APZ42_014876, Putative Aminopeptidase N, Daphnia magna

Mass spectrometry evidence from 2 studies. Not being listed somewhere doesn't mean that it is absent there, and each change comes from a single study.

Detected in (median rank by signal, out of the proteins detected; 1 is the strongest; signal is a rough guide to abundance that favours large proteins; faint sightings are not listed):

- gut	rank 900 of 5000 (1 study)
- whole organism	rank 1600 of 2300 (1 study)
- whole body	rank 2900 of 4400 (1 study)